# Arabidopsis thaliana FRO1 – NADH dehydrogenase [ubiquinone] iron-sulfur protein 4, mitochondrial [Q9FJW4]

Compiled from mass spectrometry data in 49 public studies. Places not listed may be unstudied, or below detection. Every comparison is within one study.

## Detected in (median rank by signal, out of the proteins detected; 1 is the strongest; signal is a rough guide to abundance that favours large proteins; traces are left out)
root | #860 of 6600 (5 studies, 430 to 1700)
mature pollen | #690 of 3700 (1 study)
seed | #1100 of 4400 (2 studies, 360 to 1800)
seedling | #1200 of 4200 (14 studies, middle half 990 to 1400)
embryo | #810 of 1900 (1 study)
cultured cells | #1300 of 5100 (2 studies, 760 to 1900)
dry seed | #1000 of 2800 (1 study)
whole plant | #1500 of 4600 (5 studies, 560 to 2900)
shoot | #1700 of 5200 (4 studies, 1000 to 2400)
rosette | #1700 of 3800 (3 studies, 1200 to 1700)
leaf epidermis | #1700 of 3700 (1 study)
leaf | #1600 of 2900 (6 studies, 920 to 1800)
leaf epidermis (Arabidopsis thaliana with Fusarium graminearum) | #2500 of 3600 (1 study)

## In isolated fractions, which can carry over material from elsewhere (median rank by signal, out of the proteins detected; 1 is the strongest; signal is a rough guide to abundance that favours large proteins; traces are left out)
pollen, mitochondria | #110 of 880 (1 study)
root, plasma membrane | #330 of 4800 (1 study)
chloroplasts | #390 of 3700 (1 study)
leaf, thylakoid membranes | #580 of 2000 (1 study)
leaf, membranes | #760 of 2600 (1 study)
seed, monosomes | #1800 of 6300 (1 study)

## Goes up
72 h vs 48 h after imbibition [seeds of Arabidopsis thaliana Col-0]: 4.4× (n=3)
lincomycin vs untreated, in gun1-102 mutant [6-day-old Arabidopsis thaliana gun1-102 mutant seedlings]: 1.7× (n=3)

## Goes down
phosphate vs phosphate-starved [Arabidopsis thaliana suspension cell cultures]: 1.8× (n=4)
ciaf1-1 mutant vs wild type Col-0 [leaves of mature rosette of Arabidopsis thaliana]: 2.1× (n=2)
Cvi-0 vs Col-0, imbibed seeds, polysomal fraction [seeds of Arabidopsis thaliana accession Cvi-0 vs seeds of Arabidopsis thaliana accession Col-0]: 2× (n=3)
lon1-1 mutant vs wild type Col-0 [8-day-old dark-grown seedlings of Arabidopsis thaliana]: 1.6× (n=3)